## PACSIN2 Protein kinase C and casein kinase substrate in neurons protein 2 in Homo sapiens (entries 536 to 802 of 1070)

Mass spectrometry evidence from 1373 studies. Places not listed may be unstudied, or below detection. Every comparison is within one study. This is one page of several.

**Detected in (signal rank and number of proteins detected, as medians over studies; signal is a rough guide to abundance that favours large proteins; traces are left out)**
  PEER cells [#1200 of 3400 (1 study)]
  CHP-212 cells [#920 of 1900 (1 study)]
  AML blasts [#1600 of 5800 (2 studies, 1500 to 1700)]
  T-REx-293 cells [#1800 of 7100 (2 studies, 1400 to 2200)]
  maternal-fetal contact region [#740 of 1200 (1 study)]
  blastocyst [#1600 of 5800 (1 study)]
  A549 cells (Homo sapiens with Severe acute respiratory syndrome coronavirus 2) [#1400 of 4100 (4 studies, 920 to 1600)]
  middle temporal gyrus [#1200 of 3200 (1 study)]
  HAP1 cells [#1800 of 7100 (11 studies, middle half 1500 to 2200)]
  tumor interstitial fluid [#1000 of 2200 (1 study)]
  peripheral blood leukemia cells [#1600 of 5600 (3 studies, 1200 to 1700)]
  HFF-1 cells (Homo sapiens with Monkeypox virus) [#1200 of 3000 (1 study)]
  bile [#960 of 2000 (2 studies, 890 to 1000)]
  A2780 cells [#1800 of 7300 (3 studies, 1300 to 2300)]
  iPSC-derived cardiomyocytes [#1500 of 4600 (8 studies, middle half 1100 to 2000)]
  urinary bladder [#1400 of 4600 (1 study)]
  embryo [#740 of 1200 (1 study)]
  H1299 cells [#1800 of 7300 (3 studies, 690 to 2600)]
  hippocampus [#1400 of 4200 (3 studies, 1100 to 1900)]
  cytotrophoblast progenitor cells [#1200 of 2900 (1 study)]
  LGG275 astrocytoma cells [#1600 of 5300 (1 study)]
  HEK293 Flp-In cells [#2000 of 8400 (1 study)]
  H4 neuroglioma cells [#1300 of 3500 (1 study)]
  H460 cells [#1700 of 6500 (1 study)]
  KGN cells [#1400 of 4100 (3 studies, 1100 to 1700)]
  DU145 cells [#1700 of 6200 (2 studies, 1500 to 1900)]
  bone marrow mesenchymal stromal cells [#1500 of 4800 (2 studies)]
  induced regulatory T cells [#1300 of 3500 (1 study)]
  RERF-LC-KJ cells [#1200 of 3300 (1 study)]
  K562 cells [#1700 of 6000 (22 studies, middle half 1300 to 2100)]
  A549 cells (Homo sapiens with Human adenovirus C serotype 5) [#1600 of 5600 (1 study)]
  HBEC3-KT cells [#1500 of 4600 (1 study)]
  synovial fibroblasts [#1400 of 4100 (2 studies, 1100 to 1700)]
  internal thoracic artery endothelial cells [#1200 of 3000 (1 study)]
  brainstem [#1400 of 4000 (1 study)]
  Ewing sarcoma cells [#1900 of 7300 (1 study)]
  ECRF24 cells [#1300 of 3300 (1 study)]
  HMy2.C1R cells [#1900 of 7700 (1 study)]
  H1944 cells [#1100 of 2700 (1 study)]
  peripheral blood AML blasts [#1700 of 5500 (1 study)]
  Ramos cells [#1700 of 5500 (4 studies, 1300 to 1700)]
  thrombus [#930 of 1800 (2 studies, 640 to 1200)]
  Capan-2 cells [#1100 of 2400 (3 studies, 1100 to 1500)]
  tear fluid [#1100 of 2400 (5 studies, 710 to 1200)]
  MUTZ-3 cells [#1400 of 4200 (1 study)]
  primary hepatocytes [#1600 of 5400 (2 studies, 1600 to 1700)]
  liver [#1500 of 4700 (19 studies, middle half 1400 to 1900)]
  Huh1 cells [#1700 of 5900 (2 studies, 1500 to 1900)]
  MCF10A cells [#1500 of 4500 (10 studies, middle half 1200 to 1800)]
  dermis [#1100 of 2500 (2 studies, 680 to 1600)]
  LS174T cells [#1600 of 4700 (2 studies, 1100 to 2000)]
  esophageal epithelium [#1100 of 2500 (1 study)]
  meninges [#1200 of 2800 (2 studies, 820 to 1600)]
  stratum corneum [#1300 of 3500 (1 study)]
  C3A cells [#1300 of 3400 (1 study)]
  GP2d cells [#1800 of 6200 (1 study)]
  Burkitt lymphoma tumor [#1600 of 4900 (1 study)]
  colorectal tumor [#1500 of 4000 (5 studies, 1100 to 1500)]
  visceral adipose tissue [#1100 of 2500 (1 study)]
  left ventricle [#1600 of 5000 (5 studies, 1100 to 1900)]
  iPSC-derived astrocytes [#1900 of 6800 (4 studies, 1500 to 2400)]
  SK-BR-3 cells [#1700 of 5600 (3 studies, 1100 to 3100)]
  RH36 cells [#1500 of 4300 (1 study)]
  pancreatic stellate cells [#1200 of 2600 (2 studies, 570 to 1800)]
  HSMM-C3 cells [#1500 of 4100 (1 study)]
  patient-derived glioblastoma cells [#1500 of 4100 (1 study)]
  bone marrow mesenchymal progenitor cells [#1400 of 3500 (1 study)]
  heart [#1200 of 2800 (5 studies, 870 to 2300)]
  MIA PaCa-2 cells [#1700 of 5200 (11 studies, middle half 1400 to 2100)]
  Ewing sarcoma xenograft tumors (Homo sapiens with Mus musculus) [#1700 of 5600 (1 study)]
  cardiac fibroblasts [#1300 of 3200 (2 studies, 1200 to 1400)]
  ES-2 cells [#1600 of 4800 (1 study)]
  intestinal epithelial cell monolayers [#1700 of 5500 (1 study)]
  NCI-H838 cells [#1300 of 3100 (1 study)]
  glioblastoma tumor [#1300 of 3100 (1 study)]
  ocular surface [#930 of 1600 (1 study)]
  mature scar [#880 of 1400 (1 study)]
  Flp-In 293 cells [#2100 of 7700 (1 study)]
  SUIT-2 cells [#1100 of 2300 (2 studies, 1000 to 1200)]
  HPB-ALL cells [#1300 of 3200 (1 study)]
  22Rv1 cells [#1700 of 5100 (9 studies, middle half 1300 to 1800)]
  cardiac organoids [#1700 of 5200 (2 studies, 1400 to 2100)]
  duodenum [#820 of 1200 (1 study)]
  imBMEP-A cells [#1400 of 3500 (1 study)]
  dorsolateral prefrontal cortex [#1300 of 2800 (1 study)]
  organotypic epidermis [#2000 of 6700 (1 study)]
  MCF-7 cells [#1700 of 5200 (26 studies, middle half 1300 to 2200)]
  NCM460 cells [#880 of 1300 (1 study)]
  T cells [#1500 of 3700 (7 studies, 1100 to 2600)]
  ChiPS4 cells [#1500 of 3900 (1 study)]
  tonsil [#1700 of 5000 (1 study)]
  placenta [#970 of 1600 (3 studies, 680 to 1500)]
  hTERT-BJ-5ta fibroblasts [#1200 of 2300 (1 study)]
  3D intestinal model (Homo sapiens with Entamoeba histolytica) [#860 of 1200 (1 study)]
  SH-SY5Y cells [#2100 of 7500 (11 studies, middle half 2000 to 2700)]
  OV81.2 cells [#2100 of 7200 (1 study)]
  glioblastoma stem cells [#1400 of 3400 (1 study)]
  P12-ICHIKAWA cells [#1400 of 3300 (1 study)]
  thyroid [#1100 of 1900 (1 study)]
  cortical organoids [#1700 of 4900 (4 studies, 1100 to 2000)]
  anus [#1300 of 2600 (1 study)]
  white matter [#1500 of 3600 (3 studies, 1400 to 2300)]
  chronic lymphocytic leukemia cells [#1600 of 3800 (3 studies, 1500 to 1600)]
  HFE cells [#1000 of 1700 (1 study)]
  skin tumor [#2000 of 6500 (1 study)]
  SCaBER cells [#1900 of 5400 (1 study)]
  tumor pericytes [#1900 of 5600 (1 study)]
  amygdala [#1000 of 1700 (1 study)]
  iPSC-derived podocytes [#1500 of 3400 (1 study)]
  kidney organoids [#1600 of 3800 (2 studies, 1500 to 1700)]
  QBI-293 cells [#2100 of 7000 (1 study)]
  NCI-H2030 cells [#2000 of 6500 (2 studies, 1600 to 2500)]
  neuroblastoma cells [#1300 of 2700 (2 studies, 980 to 1700)]
  adipose-derived stem cells [#1400 of 3100 (1 study)]
  skin [#1500 of 3600 (8 studies, middle half 1300 to 1800)]
  SW48 cells [#1500 of 3400 (1 study)]
  temporal cortex [#1800 of 4800 (2 studies)]
  metastatic tumor [#1200 of 2100 (1 study)]
  HEL cells [#1900 of 5500 (1 study)]
  H226 cells [#1400 of 3100 (1 study)]
  teratoma [#1500 of 3400 (1 study)]
  BE(2)-C cells [#1900 of 5400 (2 studies, 1400 to 2500)]
  MKN45 cells [#1300 of 2400 (1 study)]
  A375 cells [#2000 of 6000 (13 studies, middle half 1800 to 2300)]
  olfactory bulb [#1400 of 3000 (2 studies, 1200 to 1700)]
  T47D cells [#1700 of 4300 (8 studies, middle half 890 to 2000)]
  bile duct [#1800 of 4600 (1 study)]
  HepaRG cells [#1200 of 2200 (3 studies, 1100 to 1400)]
  alveoli [#980 of 1400 (1 study)]
  pluripotent stem cell-derived neurons [#1700 of 4100 (1 study)]
  OVCAR-3 cells [#2400 of 8700 (2 studies, 1100 to 3800)]
  amnion [#1200 of 2100 (1 study)]
  BxPC-3 cells [#1500 of 3300 (3 studies, 1300 to 1700)]
  NBL-S cells [#1600 of 3900 (1 study)]
  melanoma tumor [#1400 of 2700 (1 study)]
  dermal microvascular endothelial cells [#2200 of 6700 (2 studies, 1300 to 3000)]
  umbilical cord blood [#1200 of 2200 (1 study)]
  muscle-tendon tissue [#1500 of 3000 (1 study)]
  occipital cortex [#1600 of 3800 (1 study)]
  epidermis of skin equivalent [#1600 of 3700 (1 study)]
  rectal cancer [#1700 of 4000 (1 study)]
  distal colon [#1100 of 1600 (1 study)]
  dentate gyrus [#1900 of 4900 (1 study)]
  iPSC-derived cardiomyocyte differentiation culture [#1800 of 4400 (1 study)]
  oral squamous cell carcinoma [#1800 of 4600 (1 study)]
  NCI-H660 cells [#2600 of 9500 (1 study)]
  small airway [#1400 of 2600 (1 study)]
  LUHMES cells [#1900 of 4700 (2 studies, 1300 to 2400)]
  skeletal muscle fibers [#1200 of 2000 (2 studies, 990 to 1500)]
  proximal colon [#1100 of 1600 (1 study)]
  carotid artery [#1300 of 2200 (1 study)]
  CD8+ T cells [#1300 of 2100 (1 study)]
  double-positive cells [#2100 of 5800 (1 study)]
  NCH82 cells [#1400 of 2600 (1 study)]
  triple-negative breast cancer cells [#1300 of 2300 (1 study)]
  interventricular septum [#2100 of 5400 (1 study)]
  gingival fibroblasts (Homo sapiens with Human alphaherpesvirus 1) [#2000 of 5200 (1 study)]
  perirhinal cortex [#2000 of 4900 (1 study)]
  CD4+ CAR-T cells [#2000 of 5100 (1 study)]
  surgical drain fluid [#1200 of 1700 (1 study)]
  brain organoids (Homo sapiens with Oropouche virus) [#2000 of 5200 (1 study)]
  premotor cortex [#1700 of 3700 (1 study)]
  HD-MB03 cells [#1800 of 4300 (2 studies, 1800 to 1900)]
  NIH:OVCAR-3 cells [#2000 of 4900 (1 study)]
  NLF cells [#1700 of 3600 (1 study)]
  AMO-1 cells [#1800 of 3900 (2 studies, 960 to 2600)]
  OVSAHO cells [#2000 of 5000 (1 study)]
  MDA-MB-436 cells [#1100 of 1600 (1 study)]
  entorhinal cortex [#2000 of 4800 (1 study)]
  right ventricle myocardium [#1500 of 2600 (1 study)]
  143B cells [#1900 of 4500 (1 study)]
  fibroblasts (Homo sapiens with Human betaherpesvirus 5) [#2400 of 6900 (1 study)]
  sputum [#1400 of 2600 (1 study)]
  head and neck squamous cell carcinoma tumor [#2700 of 9200 (1 study)]
  skull bone marrow [#1900 of 4300 (1 study)]
  acute myeloid leukemia cells [#1900 of 4300 (1 study)]
  hepatocytes [#1800 of 4100 (7 studies, 1600 to 2300)]
  NCI-H292 cells [#2200 of 6000 (1 study)]
  MO3.13 cells [#1600 of 3200 (1 study)]
  adrenal medulla [#1400 of 2400 (1 study)]
  SQ20B cells [#1700 of 3200 (1 study)]
  pancreatic cancer cells [#2300 of 6300 (3 studies, 940 to 2700)]
  KYSE-270 cells [#2600 of 8300 (1 study)]
  mammary xenograft tumor (Homo sapiens with Mus musculus) [#2600 of 8100 (1 study)]
  LP-1 cells [#2600 of 8100 (1 study)]
  RPMI-8226 cells [#2300 of 6200 (2 studies)]
  aortic valve [#1800 of 3800 (1 study)]
  hepatocyte spheroids [#1600 of 3200 (3 studies, 1100 to 1800)]
  JeKo-1 cells [#2200 of 5500 (1 study)]
  iPSC-derived cardiac cells [#2400 of 6800 (1 study)]
  vertebra [#2200 of 5700 (1 study)]
  iPSC-derived endothelial cells [#2400 of 6700 (1 study)]
  SK-N-BE(2) cells (Homo sapiens with Human alphaherpesvirus 3) [#2200 of 5600 (1 study)]
  pelvis [#2200 of 5400 (1 study)]
  NUGC cells [#1400 of 2200 (1 study)]
  TT cells [#2700 of 8100 (1 study)]
  LNCaP-abl cells [#1300 of 1900 (1 study)]
  brown adipocytes [#1700 of 3100 (1 study)]
  neurons [#2300 of 5800 (1 study)]
  JSQ-3 cells [#1700 of 3300 (1 study)]
  SF188 cells [#1600 of 2800 (1 study)]
  high-grade glioma [#2100 of 4600 (1 study)]
  thymus [#1700 of 3100 (1 study)]
  urine [#1500 of 2300 (2 studies, 1400 to 1500)]
  paraganglioma [#1800 of 3500 (1 study)]
  3D bone model [#1800 of 3300 (1 study)]
  CD8+ T cell clones [#1600 of 2800 (1 study)]
  activated CD4+ T cells [#1800 of 3400 (1 study)]
  skeletal muscle [#2000 of 4200 (5 studies, 1600 to 3300)]
  left ventricle myocardium [#1600 of 2700 (2 studies)]
  temporal lobe [#1900 of 3800 (1 study)]
  pelvis bone marrow [#2300 of 5500 (1 study)]
  MelJuSo cells [#2200 of 5000 (2 studies, 2200 to 2300)]
  UM-UC-3 cells [#2000 of 4100 (2 studies, 1900 to 2100)]
  amniotic fluid cells [#1600 of 2700 (1 study)]
  HPDE cells [#1600 of 2500 (1 study)]
  OPM-2 cells [#2900 of 8100 (1 study)]
  OCI cells [#1600 of 2600 (1 study)]
  cultured cancer cells [#2900 of 8300 (1 study)]
  iPS cells [#2000 of 3800 (4 studies, 1100 to 2000)]
  CD4+ T cells [#2800 of 7700 (3 studies, 1300 to 4000)]
  neural stem cell spheroids [#1700 of 2600 (1 study)]
  A375R cells [#2400 of 5600 (1 study)]
  2102Ep cells [#1800 of 3200 (1 study)]
  BT40 cells [#2200 of 4600 (1 study)]
  NUGC-4 cells [#1600 of 2300 (1 study)]
  CD8+ CAR-T cells [#2600 of 6400 (1 study)]
  JJN-3 cells [#3000 of 8400 (1 study)]
  A673 cells [#2600 of 5900 (2 studies, 1200 to 4000)]
  parietal cortex [#2000 of 3700 (1 study)]
  skull [#2200 of 4200 (2 studies, 2000 to 2300)]
  regulatory T cells [#1900 of 3100 (1 study)]
  low-grade serous ovarian cancer cells [#2000 of 3400 (1 study)]
  motor cortex [#1900 of 3000 (1 study)]
  CD34+ bone marrow cells [#2200 of 4100 (1 study)]
  MM.1S cells [#2800 of 6400 (6 studies, 670 to 3100)]
  medulla oblongata [#1900 of 2900 (1 study)]
  sperm [#2500 of 5000 (5 studies, 970 to 3400)]
  anterior lens capsule [#2600 of 5500 (1 study)]
  epithelial cells [#1900 of 2900 (1 study)]
  conventional CD4+ T cells [#2000 of 3000 (1 study)]
  HGEK-16 gingival keratinocytes (Homo sapiens with Aggregatibacter actinomycetemcomitans) [#2100 of 3300 (1 study)]
  LM3 cells [#2700 of 5300 (1 study)]
  substantia nigra [#2600 of 5000 (2 studies, 2200 to 3100)]
  PEO1 cells [#3000 of 6300 (1 study)]
  SK-N-SH cells (Homo sapiens with Japanese encephalitis virus) [#2100 of 3200 (1 study)]
  CA1 region of hippocampus [#2800 of 5300 (1 study)]
  SK-N-SH cells (Homo sapiens with West Nile virus) [#2200 of 3200 (1 study)]
  cardiac microtissue [#2300 of 3300 (1 study)]
  HGEK-16 gingival keratinocytes (Homo sapiens with Aggregatibacter aphrophilus) [#2300 of 3300 (1 study)]
  DKFZ-BT66 cells [#3000 of 5700 (1 study)]
  NCI-H929 cells [#3700 of 8500 (1 study)]
  N/TERT-1 keratinocytes [#3400 of 6900 (1 study)]
  MDA-MB-231-LM2 cells [#3400 of 5600 (1 study)]
  D283 Med cells [#4400 of 9600 (1 study)]
  hippocampal graft (Homo sapiens with Mus musculus) [#4000 of 7600 (1 study)]
  DKFZ-BT40 cells [#3500 of 5600 (1 study)]
  vertebra bone marrow [#3500 of 5400 (1 study)]
  OV231 cells [#4400 of 7200 (1 study)]

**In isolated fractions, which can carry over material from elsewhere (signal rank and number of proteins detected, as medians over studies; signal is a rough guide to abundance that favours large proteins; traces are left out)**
  culture medium, virions (Mason-Pfizer monkey virus with Homo sapiens) [#15 of 140 (1 study)]
  HIPEC cells, extracellular vesicles [#63 of 2200 (1 study)]
  AC16 cells, extracellular vesicles [#71 of 2000 (1 study)]
  HIPEC cells, extracellular vesicles (Homo sapiens with Human betaherpesvirus 5) [#82 of 2300 (1 study)]
  seminal plasma, extracellular vesicles [#120 of 2200 (1 study)]
  SK-MEL-147 cells, extracellular vesicles [#75 of 500 (1 study)]
  IMR-90 cells, soluble fraction [#300 of 7100 (1 study)]
  T-47D cells, extracellular vesicles [#96 of 690 (1 study)]